# Proteins secreted into the culture medium by unstretched mouse MLO-Y4 osteocytic cells [1-265 of 795]

MLO-Y4 is a mouse cell line with osteocyte-like features, widely used to study how bone cells sense and respond to mechanical load. Here the cells were seeded on collagen-coated flexible-bottom plates and kept in serum-free medium without stretching, as the static control for a cyclic-stretch experiment in a computer-controlled bioreactor. The conditioned medium was cleared of cells and debris, filtered and concentrated before protein analysis.

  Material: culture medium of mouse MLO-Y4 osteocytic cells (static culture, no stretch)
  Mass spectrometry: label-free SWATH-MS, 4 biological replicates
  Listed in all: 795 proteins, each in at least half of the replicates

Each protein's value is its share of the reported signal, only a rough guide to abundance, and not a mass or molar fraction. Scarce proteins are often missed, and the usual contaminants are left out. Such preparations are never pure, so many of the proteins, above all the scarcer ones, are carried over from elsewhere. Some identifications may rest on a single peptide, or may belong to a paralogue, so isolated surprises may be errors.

1. Flnb, Filamin-B [Q80X90]  5.5%, usual location: cytoplasm and cell cortex
2. Fn1, Fibronectin [P11276]  4.4%, usual location: secreted and extracellular space
3. Ppia, Peptidyl-prolyl cis-trans isomerase A [P17742]  4.3%, usual location: cytoplasm and secreted
4. Blvra, Biliverdin reductase A [Q9CY64]  3.1%, usual location: cytoplasm and cytosol
5. Vim, Vimentin [P20152]  2.6%, usual location: cytoplasm and cytoskeleton
6. Col1a1, Collagen alpha-1(I) chain [P11087]  2.4%, usual location: secreted and extracellular space
7. Jup, Junction plakoglobin [Q02257]  1.8%, usual location: cell junction and adherens junction
8. Ecm1, Extracellular matrix protein 1 [Q61508]  1.6%, usual location: secreted and extracellular space
9. Ldha, L-lactate dehydrogenase A chain [P06151]  1.6%, usual location: cytoplasm
10. Col3a1, Collagen alpha-1(III) chain [P08121]  1.5%, usual location: secreted and extracellular space
11. Hspa8, Heat shock cognate 71 kDa protein [P63017]  1.4%, usual location: cytoplasm and melanosome
12. Uba52, Ubiquitin-ribosomal protein eL40 fusion protein [P62984]  1.4%, usual location: cytoplasm and nucleus
13. C3, Complement C3 [P01027]  1.3%, usual location: secreted and cell surface
14. Pfn1, Profilin-1 [P62962]  1.2%, usual location: cytoplasm and cytoskeleton
15. Prdx1, Peroxiredoxin-1 [P35700]  1.1%, usual location: cytoplasm
16. Aldoa, Fructose-bisphosphate aldolase A [P05064]  1.1%, usual location: cytoplasm and myofibril
17. Mif, Macrophage migration inhibitory factor [P34884]  0.77%, usual location: secreted and cytoplasm
18. Pkm, Pyruvate kinase PKM [P52480]  0.77%, usual location: cytoplasm and nucleus
19. Nqo1, NAD(P)H dehydrogenase [quinone] 1 [Q64669]  0.74%, usual location: cytoplasm and cytosol
20. B2m, Beta-2-microglobulin [P01887]  0.71%, usual location: secreted
21. Mmp2, 72 kDa type IV collagenase [P33434]  0.71%, usual location: secreted and extracellular space
22. Eno1, Alpha-enolase [P17182]  0.66%, usual location: cytoplasm and cell membrane
23. Ywhaz, 14-3-3 protein zeta/delta [P63101]  0.62%, usual location: cytoplasm and melanosome
24. Ppp2ca, Serine/threonine-protein phosphatase 2A catalytic subunit alpha isoform [P63330]  0.56%, usual location: cytoplasm and nucleus
25. Sparc, SPARC [P07214]  0.55%, usual location: secreted and extracellular space
26. Tpi1, Triosephosphate isomerase [P17751]  0.53%, usual location: cytoplasm
27. Arhgdia, Rho GDP-dissociation inhibitor 1 [Q99PT1]  0.53%, usual location: cytoplasm
28. Nme2, Nucleoside diphosphate kinase B [Q01768]  0.51%, usual location: cytoplasm and cell projection
29. Hspe1, 10 kDa heat shock protein, mitochondrial [Q64433]  0.49%, usual location: mitochondrion
30. Lgals1, Galectin-1 [P16045]  0.48%, usual location: secreted and extracellular space
31. Dsp, Desmoplakin [E9Q557]  0.48%, usual location: cell junction and desmosome
32. Thbs2, Thrombospondin-2 [Q03350]  0.48%
33. Serpinb6, Serpin B6 [Q60854]  0.47%, usual location: cytoplasm
34. Aldh3a1, Aldehyde dehydrogenase, dimeric NADP-preferring [P47739]  0.45%, usual location: cytoplasm
35. Prmt1, Protein arginine N-methyltransferase 1 [Q9JIF0]  0.44%, usual location: nucleus and nucleoplasm
36. Sf3b3, Splicing factor 3B subunit 3 [Q921M3]  0.44%, usual location: nucleus
37. Cct8, T-complex protein 1 subunit theta [P42932]  0.43%, usual location: cytoplasm and cytoskeleton
38. Capg, Macrophage-capping protein [P24452]  0.42%, usual location: nucleus and cytoplasm
39. Lta4h, Leukotriene A-4 hydrolase [P24527]  0.4%, usual location: cytoplasm
40. Pcolce, Procollagen C-endopeptidase enhancer 1 [Q61398]  0.39%, usual location: secreted
41. Pgd, 6-phosphogluconate dehydrogenase, decarboxylating [Q9DCD0]  0.38%, usual location: cytoplasm
42. Gstm1, Glutathione S-transferase Mu 1 [P10649]  0.38%, usual location: cytoplasm
43. Bgn, Biglycan [P28653]  0.38%, usual location: secreted and extracellular space
44. Gapdh, Glyceraldehyde-3-phosphate dehydrogenase [P16858]  0.38%, usual location: cytoplasm and cytosol
45. Gsn, Gelsolin [P13020]  0.36%, usual location: cytoplasm and cytoskeleton
46. Mdh1, Malate dehydrogenase, cytoplasmic [P14152]  0.35%, usual location: cytoplasm and cytosol
47. Pgam1, Phosphoglycerate mutase 1 [Q9DBJ1]  0.34%
48. Pebp1, Phosphatidylethanolamine-binding protein 1 [P70296]  0.33%, usual location: cytoplasm
49. Ywhag, 14-3-3 protein gamma [P61982]  0.32%, usual location: cytoplasm and cytosol
50. Lmna, Prelamin-A/C [P48678]  0.31%, usual location: nucleus and nucleoplasm
51. Ctsb, Cathepsin B [P10605]  0.31%, usual location: lysosome and melanosome
52. Ywhae, 14-3-3 protein epsilon [P62259]  0.3%, usual location: nucleus and cytoplasm
53. Gstp1, Glutathione S-transferase P 1 [P19157]  0.29%, usual location: cytoplasm and mitochondrion
54. Timp2, Metalloproteinase inhibitor 2 [P25785]  0.29%, usual location: secreted
55. Ppib, Peptidyl-prolyl cis-trans isomerase B [P24369]  0.29%, usual location: endoplasmic reticulum and melanosome
56. S100a6, Protein S100-A6 [P14069]  0.29%, usual location: nucleus and cytoplasm
57. Pgk1, Phosphoglycerate kinase 1 [P09411]  0.28%, usual location: cytoplasm and cytosol
58. Gpi, Glucose-6-phosphate isomerase [P06745]  0.28%, usual location: cytoplasm and secreted
59. Txn, Thioredoxin [P10639]  0.27%, usual location: nucleus and cytoplasm
60. Eef2, Elongation factor 2 [P58252]  0.27%, usual location: cytoplasm and nucleus
61. Tpt1, Translationally-controlled tumor protein [P63028]  0.27%, usual location: cytoplasm
62. Nucb1, Nucleobindin-1 [Q02819]  0.27%, usual location: Golgi and cytoplasm
63. C4b, Complement C4-B [P01029]  0.26%, usual location: secreted and cell surface
64. Fbln2, Fibulin-2 [P37889]  0.26%, usual location: secreted and extracellular space
65. Msn, Moesin [P26041]  0.26%, usual location: cell membrane and cytoplasm
66. Sod1, Superoxide dismutase [Cu-Zn] [P08228]  0.26%, usual location: cytoplasm and nucleus
67. Nme1, Nucleoside diphosphate kinase A [P15532]  0.25%, usual location: cytoplasm and nucleus
68. Ran, GTP-binding nuclear protein Ran [P62827]  0.25%, usual location: nucleus and cytoplasm
69. Cst3, Cystatin-C [P21460]  0.25%, usual location: secreted
70. Mcm2, DNA replication licensing factor MCM2 [P97310]  0.25%, usual location: nucleus and chromosome
71. Pcna, Proliferating cell nuclear antigen [P17918]  0.25%, usual location: nucleus
72. Prg4, Proteoglycan 4 [Q9JM99]  0.24%, usual location: secreted
73. Npepps, Puromycin-sensitive aminopeptidase [Q11011]  0.24%, usual location: cytoplasm and cytosol
74. Rrm2, Ribonucleoside-diphosphate reductase subunit M2 [P11157]  0.23%, usual location: cytoplasm and nucleus
75. Thbs1, Thrombospondin-1 [P35441]  0.23%, usual location: secreted and cell surface
76. Ggh, Gamma-glutamyl hydrolase [Q9Z0L8]  0.23%, usual location: secreted and extracellular space
77. Ptgr1, Prostaglandin reductase 1 [Q91YR9]  0.23%, usual location: cytoplasm
78. Prdx2, Peroxiredoxin-2 [Q61171]  0.23%, usual location: cytoplasm
79. Eif4a1, Eukaryotic initiation factor 4A-I [P60843]  0.23%, usual location: cytoplasm and perinuclear region
80. Fkbp1a, Peptidyl-prolyl cis-trans isomerase FKBP1A [P26883]  0.23%, usual location: cytoplasm and cytosol
81. Gsta1, Glutathione S-transferase A1 [P13745]  0.23%
82. Hsp90ab1, Heat shock protein HSP 90-beta [P11499]  0.22%, usual location: cytoplasm and melanosome
83. Mdh2, Malate dehydrogenase, mitochondrial [P08249]  0.22%, usual location: mitochondrion
84. Serpinf1, Pigment epithelium-derived factor [P97298]  0.22%, usual location: secreted and melanosome
85. Nars1, Asparagine--tRNA ligase, cytoplasmic [Q8BP47]  0.22%, usual location: cytoplasm
86. Akr1a1, Aldo-keto reductase family 1 member A1 [Q9JII6]  0.22%, usual location: cytoplasm and cytosol
87. Il1rl1, Interleukin-1 receptor-like 1 [P14719]  0.21%, usual location: cell membrane and secreted
88. Aebp1, Adipocyte enhancer-binding protein 1 [Q640N1]  0.21%, usual location: secreted and cytoplasm
89. Txnrd1, Thioredoxin reductase 1, cytoplasmic [Q9JMH6]  0.21%, usual location: cytoplasm
90. Pgls, 6-phosphogluconolactonase [Q9CQ60]  0.21%, usual location: cytoplasm
91. Psmb2, Proteasome subunit beta type-2 [Q9R1P3]  0.21%, usual location: cytoplasm and nucleus
92. Gstm2, Glutathione S-transferase Mu 2 [P15626]  0.2%, usual location: cytoplasm
93. Psma7, Proteasome subunit alpha type-7 [Q9Z2U0]  0.2%, usual location: cytoplasm and nucleus
94. Cstb, Cystatin-B [Q62426]  0.19%, usual location: cytoplasm
95. Actn4, Alpha-actinin-4 [P57780]  0.19%, usual location: nucleus and cytoplasm
96. Tubb5, Tubulin beta-5 chain [P99024]  0.19%, usual location: cytoplasm and cytoskeleton
97. Anxa2, Annexin A2 [P07356]  0.18%, usual location: secreted and extracellular space
98. P4hb, Protein disulfide-isomerase [P09103]  0.18%, usual location: endoplasmic reticulum and melanosome
99. Rpsa, Small ribosomal subunit protein uS2 [P14206]  0.18%, usual location: cell membrane and cytoplasm
100. Pdia3, Protein disulfide-isomerase A3 [P27773]  0.18%, usual location: endoplasmic reticulum and melanosome
101. Psap, Prosaposin [Q61207]  0.18%, usual location: secreted and lysosome
102. Hnrnpa2b1, Heterogeneous nuclear ribonucleoproteins A2/B1 [O88569]  0.17%, usual location: nucleus and nucleoplasm
103. Vcp, Transitional endoplasmic reticulum ATPase [Q01853]  0.17%, usual location: cytoplasm and cytosol
104. Prdx6, Peroxiredoxin-6 [O08709]  0.17%, usual location: cytoplasm and lysosome
105. Lgals3, Galectin-3 [P16110]  0.17%, usual location: cytoplasm and nucleus
106. Actn1, Alpha-actinin-1 [Q7TPR4]  0.17%, usual location: cytoplasm and cytoskeleton
107. Timp1, Metalloproteinase inhibitor 1 [P12032]  0.17%, usual location: secreted
108. Lgals3bp, Galectin-3-binding protein [Q07797]  0.16%, usual location: secreted and extracellular space
109. Col6a1, Collagen alpha-1(VI) chain [Q04857]  0.16%, usual location: secreted and extracellular space
110. Gdi2, Rab GDP dissociation inhibitor beta [Q61598]  0.16%, usual location: cytoplasm and membrane
111. Rnh1, Ribonuclease inhibitor [Q91VI7]  0.16%, usual location: cytoplasm and nucleus
112. Eef1a1, Elongation factor 1-alpha 1 [P10126]  0.16%, usual location: cytoplasm and nucleus
113. Tkt, Transketolase [P40142]  0.16%
114. Ahcy, Adenosylhomocysteinase [P50247]  0.15%, usual location: cytoplasm and melanosome
115. Tagln2, Transgelin-2 [Q9WVA4]  0.15%
116. Pnp, Purine nucleoside phosphorylase [P23492]  0.15%, usual location: cytoplasm
117. Vcl, Vinculin [Q64727]  0.15%, usual location: cell membrane and cell junction
118. Pdia6, Protein disulfide-isomerase A6 [Q922R8]  0.15%, usual location: endoplasmic reticulum and cell membrane
119. Crocc, Rootletin [Q8CJ40]  0.14%, usual location: cytoplasm and cytoskeleton
120. Asns, Asparagine synthetase [glutamine-hydrolyzing] [Q61024]  0.14%
121. Tfrc, Transferrin receptor protein 1 [Q62351]  0.14%, usual location: cell membrane and melanosome
122. Taldo1, Transaldolase [Q93092]  0.14%, usual location: nucleus and cytoplasm
123. Gsta4, Glutathione S-transferase A4 [P24472]  0.13%, usual location: cytoplasm
124. Blvrb, Flavin reductase (NADPH) [Q923D2]  0.13%, usual location: cytoplasm
125. Eno3, Beta-enolase [P21550]  0.13%, usual location: cytoplasm
126. Ctsl, Procathepsin L [P06797]  0.13%, usual location: lysosome and apical cell membrane
127. Hspa4, Heat shock 70 kDa protein 4 [Q61316]  0.13%, usual location: cytoplasm
128. Aoc3, Amine oxidase [copper-containing] 3 [O70423]  0.13%, usual location: cell membrane
129. Psma1, Proteasome subunit alpha type-1 [Q9R1P4]  0.13%, usual location: cytoplasm and nucleus
130. Psmb6, Proteasome subunit beta type-6 [Q60692]  0.13%, usual location: cytoplasm and nucleus
131. Gsto1, Glutathione S-transferase omega-1 [O09131]  0.12%, usual location: cytoplasm and cytosol
132. Psmb1, Proteasome subunit beta type-1 [O09061]  0.12%, usual location: cytoplasm and nucleus
133. Psma4, Proteasome subunit alpha type-4 [Q9R1P0]  0.12%, usual location: cytoplasm and nucleus
134. Alad, Delta-aminolevulinic acid dehydratase [P10518]  0.12%, usual location: cytoplasm and cytosol
135. Fbln1, Fibulin-1 [Q08879]  0.12%, usual location: secreted and extracellular space
136. Pls3, Plastin-3 [Q99K51]  0.12%, usual location: cytoplasm
137. Psma6, Proteasome subunit alpha type-6 [Q9QUM9]  0.12%, usual location: cytoplasm and nucleus
138. Anks4b, Ankyrin repeat and SAM domain-containing protein 4B [Q8K3X6]  0.12%, usual location: cell projection and microvillus
139. Ddt, D-dopachrome decarboxylase [O35215]  0.12%, usual location: cytoplasm
140. Qsox1, Sulfhydryl oxidase 1 [Q8BND5]  0.12%, usual location: Golgi and secreted
141. Matn2, Matrilin-2 [O08746]  0.11%, usual location: secreted
142. Fstl1, Follistatin-related protein 1 [Q62356]  0.11%, usual location: secreted
143. Xpo1, Exportin-1 [Q6P5F9]  0.11%, usual location: cytoplasm and nucleus
144. Rack1, Small ribosomal subunit protein RACK1 [P68040]  0.11%, usual location: cell membrane and cytoplasm
145. Txnl1, Thioredoxin-like protein 1 [Q8CDN6]  0.11%, usual location: cytoplasm and nucleus
146. Ugdh, UDP-glucose 6-dehydrogenase [O70475]  0.11%
147. Hnrnph1, Heterogeneous nuclear ribonucleoprotein H [O35737]  0.11%, usual location: nucleus and nucleoplasm
148. Minpp1, Multiple inositol polyphosphate phosphatase 1 [Q9Z2L6]  0.11%, usual location: endoplasmic reticulum and secreted
149. Eif2a, Eukaryotic translation initiation factor 2A [Q8BJW6]  0.11%
150. Ppic, Peptidyl-prolyl cis-trans isomerase C [P30412]  0.11%, usual location: cytoplasm
151. Kpnb1, Importin subunit beta-1 [P70168]  0.1%, usual location: cytoplasm and nucleus
152. Vat1, Synaptic vesicle membrane protein VAT-1 homolog [Q62465]  0.1%, usual location: cytoplasm and mitochondrion
153. Psmb4, Proteasome subunit beta type-4 [P99026]  0.1%, usual location: cytoplasm and nucleus
154. Acly, ATP-citrate synthase [Q91V92]  0.1%, usual location: cytoplasm and cytosol
155. Col5a2, Collagen alpha-2(V) chain [Q3U962]  0.1%, usual location: secreted and extracellular space
156. Tpm4, Tropomyosin alpha-4 chain [Q6IRU2]  0.099%, usual location: cytoplasm and cytoskeleton
157. Psma2, Proteasome subunit alpha type-2 [P49722]  0.098%, usual location: cytoplasm and nucleus
158. Psma5, Proteasome subunit alpha type-5 [Q9Z2U1]  0.097%, usual location: cytoplasm and nucleus
159. Gdi1, Rab GDP dissociation inhibitor alpha [P50396]  0.097%, usual location: cytoplasm and Golgi
160. Lox, Protein-lysine 6-oxidase [P28301]  0.097%, usual location: secreted and extracellular space
161. Psmb5, Proteasome subunit beta type-5 [O55234]  0.096%, usual location: cytoplasm and nucleus
162. Psat1, Phosphoserine aminotransferase [Q99K85]  0.096%
163. Got1, Aspartate aminotransferase, cytoplasmic [P05201]  0.096%, usual location: cytoplasm
164. Actr3, Actin-related protein 3 [Q99JY9]  0.093%, usual location: cytoplasm and cytoskeleton
165. Tm9sf1, Transmembrane 9 superfamily member 1 [Q9DBU0]  0.092%, usual location: lysosome and cytoplasmic vesicle
166. Ppp2r1a, Serine/threonine-protein phosphatase 2A 65 kDa regulatory subunit A alpha isoform [Q76MZ3]  0.092%, usual location: cytoplasm and nucleus
167. Htra4, Serine protease HTRA4 [A2RT60]  0.089%, usual location: secreted
168. Wdr1, WD repeat-containing protein 1 [O88342]  0.088%, usual location: cytoplasm and cytoskeleton
169. Rbm3, RNA-binding protein 3 [O89086]  0.088%, usual location: nucleus and cytoplasm
170. Ywhaq, 14-3-3 protein theta [P68254]  0.088%, usual location: cytoplasm
171. Tubb4b, Tubulin beta-4B chain [P68372]  0.087%, usual location: cytoplasm and cytoskeleton
172. Hprt1, Hypoxanthine-guanine phosphoribosyltransferase [P00493]  0.086%, usual location: cytoplasm
173. Mrc2, C-type mannose receptor 2 [Q64449]  0.085%, usual location: membrane
174. Clic1, Chloride intracellular channel protein 1 [Q9Z1Q5]  0.084%, usual location: nucleus and cytoplasm
175. Rps3, Small ribosomal subunit protein uS3 [P62908]  0.084%, usual location: cytoplasm and nucleus
176. Gss, Glutathione synthetase [P51855]  0.084%
177. Psma3, Proteasome subunit alpha type-3 [O70435]  0.083%, usual location: cytoplasm and nucleus
178. Lrp1, Prolow-density lipoprotein receptor-related protein 1 [Q91ZX7]  0.083%, usual location: cell membrane and membrane
179. Pgm1, Phosphoglucomutase-1 [Q9D0F9]  0.083%, usual location: cytoplasm
180. Sh3bgrl3, SH3 domain-binding glutamic acid-rich-like protein 3 [Q91VW3]  0.083%, usual location: cytoplasm and cytosol
181. Calr, Calreticulin [P14211]  0.081%, usual location: endoplasmic reticulum and cytoplasm
182. Ugp2, UTP--glucose-1-phosphate uridylyltransferase [Q91ZJ5]  0.081%, usual location: cytoplasm
183. Prl7c1, Prolactin-7C1 [Q9CRB5]  0.079%, usual location: secreted
184. Lum, Lumican [P51885]  0.078%, usual location: secreted and extracellular space
185. Eef1g, Elongation factor 1-gamma [Q9D8N0]  0.078%
186. Rac1, Ras-related C3 botulinum toxin substrate 1 [P63001]  0.077%, usual location: cell membrane and melanosome
187. Ube2n, Ubiquitin-conjugating enzyme E2 N [P61089]  0.077%, usual location: nucleus and cytoplasm
188. Actr2, Actin-related protein 2 [P61161]  0.077%, usual location: cytoplasm and cytoskeleton
189. Efemp1, EGF-containing fibulin-like extracellular matrix protein 1 [Q8BPB5]  0.076%, usual location: secreted and extracellular space
190. Cspg4, Chondroitin sulfate proteoglycan 4 [Q8VHY0]  0.075%, usual location: cell membrane and apical cell membrane
191. Sumo2, Small ubiquitin-related modifier 2 [P61957]  0.075%, usual location: nucleus and pml body
192. Akr1b1, Aldo-keto reductase family 1 member B1 [P45376]  0.075%, usual location: cytoplasm
193. Rps18, Small ribosomal subunit protein uS13 [P62270]  0.074%, usual location: cytoplasm
194. Got2, Aspartate aminotransferase, mitochondrial [P05202]  0.074%, usual location: mitochondrion and cell membrane
195. Prdx5, Peroxiredoxin-5, mitochondrial [P99029]  0.073%, usual location: mitochondrion and cytoplasm
196. Tpm3, Tropomyosin alpha-3 chain [P21107]  0.073%, usual location: cytoplasm and cytoskeleton
197. Gsr, Glutathione reductase, mitochondrial [P47791]  0.073%, usual location: mitochondrion and cytoplasm
198. Gpc1, Glypican-1 [Q9QZF2]  0.072%, usual location: cell membrane and endosome
199. Eef1b, Elongation factor 1-beta [O70251]  0.071%
200. Tgfbi, Transforming growth factor-beta-induced protein ig-h3 [P82198]  0.07%, usual location: secreted and extracellular space
201. Ywhab, 14-3-3 protein beta/alpha [Q9CQV8]  0.07%, usual location: cytoplasm and melanosome
202. Akr1b8, Aldose reductase-related protein 2 [P45377]  0.07%, usual location: cytoplasm
203. Psmb7, Proteasome subunit beta type-7 [P70195]  0.07%, usual location: cytoplasm and nucleus
204. Olfml3, Olfactomedin-like protein 3 [Q8BK62]  0.069%, usual location: secreted
205. Tbca, Tubulin-specific chaperone A [P48428]  0.069%, usual location: cytoplasm and cytoskeleton
206. Ctsa, Lysosomal protective protein [P16675]  0.069%, usual location: lysosome
207. Glrx3, Glutaredoxin-3 [Q9CQM9]  0.069%, usual location: cytoplasm and cytosol
208. Ube2l3, Ubiquitin-conjugating enzyme E2 L3 [P68037]  0.069%, usual location: nucleus and cytoplasm
209. Hdgf, Hepatoma-derived growth factor [P51859]  0.068%, usual location: nucleus and cytoplasm
210. Gclc, Glutamate--cysteine ligase catalytic subunit [P97494]  0.067%
211. Lamb1, Laminin subunit beta-1 [P02469]  0.066%, usual location: secreted and extracellular space
212. Masp1, Mannan-binding lectin serine protease 1 [P98064]  0.065%, usual location: secreted
213. Ranbp1, Ran-specific GTPase-activating protein [P34022]  0.065%
214. Flna, Filamin-A [Q8BTM8]  0.064%, usual location: cytoplasm and cell cortex
215. Rexo2, Oligoribonuclease, mitochondrial [Q9D8S4]  0.064%, usual location: mitochondrion and cytoplasm
216. Pa2g4, Proliferation-associated protein 2G4 [P50580]  0.064%, usual location: cytoplasm and nucleus
217. Txndc5, Thioredoxin domain-containing protein 5 [Q91W90]  0.063%, usual location: endoplasmic reticulum
218. Rps15a, Small ribosomal subunit protein uS8 [P62245]  0.063%, usual location: cytoplasm and nucleus
219. Fbn1, Fibrillin-1 [Q61554]  0.062%, usual location: secreted and extracellular space
220. Lman1, Protein ERGIC-53 [Q9D0F3]  0.062%, usual location: endoplasmic reticulum and Golgi
221. Ddx39b, Spliceosome RNA helicase Ddx39b [Q9Z1N5]  0.061%, usual location: nucleus and cytoplasm
222. Pros1, Vitamin K-dependent protein S [Q08761]  0.061%, usual location: secreted
223. Spp1, Osteopontin [P10923]  0.061%, usual location: secreted
224. Eif5a, Eukaryotic translation initiation factor 5A-1 [P63242]  0.061%, usual location: cytoplasm and nucleus
225. Myl6, Myosin light polypeptide 6 [Q60605]  0.06%
226. Cfl1, Cofilin-1 [P18760]  0.06%, usual location: nucleus and cytoplasm
227. Ctsz, Cathepsin Z [Q9WUU7]  0.06%, usual location: lysosome
228. Cfb, Complement factor B [P04186]  0.059%, usual location: secreted and cell surface
229. Dpysl2, Dihydropyrimidinase-related protein 2 [O08553]  0.059%, usual location: cytoplasm and cytosol
230. G6pdx, Glucose-6-phosphate 1-dehydrogenase X [Q00612]  0.059%, usual location: cytoplasm and cytosol
231. S100a4, Protein S100-A4 [P07091]  0.059%, usual location: secreted and nucleus
232. Cd109, CD109 antigen [Q8R422]  0.059%, usual location: cell membrane
233. Uba1, Ubiquitin-like modifier-activating enzyme 1 [Q02053]  0.058%, usual location: cytoplasm and mitochondrion
234. Efemp2, EGF-containing fibulin-like extracellular matrix protein 2 [Q9WVJ9]  0.058%, usual location: secreted and extracellular space
235. Glod4, Glyoxalase domain-containing protein 4 [Q9CPV4]  0.058%, usual location: mitochondrion
236. Cx3cl1, Fractalkine [O35188]  0.058%, usual location: cell membrane and secreted
237. Colec12, Collectin-12 [Q8K4Q8]  0.058%, usual location: membrane
238. Stmn1, Stathmin [P54227]  0.058%, usual location: cytoplasm and cytoskeleton
239. Cycs, Cytochrome c, somatic [P62897]  0.058%, usual location: mitochondrion
240. Usp5, Ubiquitin carboxyl-terminal hydrolase 5 [P56399]  0.058%, usual location: cytoplasm and stress granule
241. Me1, NADP-dependent malic enzyme [P06801]  0.057%, usual location: cytoplasm
242. Calu, Calumenin [O35887]  0.057%, usual location: endoplasmic reticulum and Golgi
243. Ppid, Peptidyl-prolyl cis-trans isomerase D [Q9CR16]  0.057%, usual location: cytoplasm and nucleus
244. Plod1, Procollagen-lysine,2-oxoglutarate 5-dioxygenase 1 [Q9R0E2]  0.056%, usual location: rough endoplasmic reticulum membrane
245. Psmb3, Proteasome subunit beta type-3 [Q9R1P1]  0.056%, usual location: cytoplasm and nucleus
246. Col6a2, Collagen alpha-2(VI) chain [Q02788]  0.056%, usual location: secreted and extracellular space
247. Hars1, Histidine--tRNA ligase, cytoplasmic [Q61035]  0.055%, usual location: cytoplasm
248. Myg1, MYG1 exonuclease [Q9JK81]  0.055%, usual location: nucleus and nucleoplasm
249. Amy1, Alpha-amylase 1 [P00687]  0.055%, usual location: secreted
250. App, Amyloid-beta precursor protein [P12023]  0.055%, usual location: cell membrane and membrane
251. Ube2d2, Ubiquitin-conjugating enzyme E2 D2 [P62838]  0.054%
252. Anxa1, Annexin A1 [P10107]  0.054%, usual location: nucleus and cytoplasm
253. Impa1, Inositol monophosphatase 1 [O55023]  0.054%, usual location: cytoplasm
254. Tcp1, T-complex protein 1 subunit alpha [P11983]  0.054%, usual location: cytoplasm and cytosol
255. Plec, Plectin [Q9QXS1]  0.053%, usual location: cytoplasm and cytoskeleton
256. Vps26a, Vacuolar protein sorting-associated protein 26A [P40336]  0.053%, usual location: cytoplasm and endosome membrane
257. Thbs3, Thrombospondin-3 [Q05895]  0.053%
258. Dag1, Dystroglycan 1 [Q62165]  0.053%, usual location: secreted and extracellular space
259. Ftl1, Ferritin light chain 1 [P29391]  0.053%, usual location: cytoplasm and cytoplasmic vesicle
260. Iqgap1, Ras GTPase-activating-like protein IQGAP1 [Q9JKF1]  0.053%, usual location: cell membrane and nucleus
261. Sh3bgrl, Adapter Sh3bgrl [Q9JJU8]  0.053%, usual location: cytoplasm and cytosol
262. Mcm6, DNA replication licensing factor MCM6 [P97311]  0.053%, usual location: nucleus and chromosome
263. Hnrnpab, Heterogeneous nuclear ribonucleoprotein A/B [Q99020]  0.052%, usual location: nucleus and cytoplasm
264. Dhfr, Dihydrofolate reductase [P00375]  0.052%, usual location: mitochondrion and cytoplasm
265. Ddb1, DNA damage-binding protein 1 [Q3U1J4]  0.052%, usual location: cytoplasm and nucleus

Extracellular matrix and matrix-associated proteins such as fibronectin, type I and III collagens, SPARC, biglycan, procollagen C-endopeptidase enhancer and MMP2 rank high. They sit alongside abundant cytosolic proteins like cyclophilin A, vimentin, filamin-B and glycolytic enzymes, which typically reach conditioned medium through cell turnover, leakage or vesicles rather than classical secretion. The plates were collagen-coated, so part of the collagen signal may come from the coating rather than from the cells.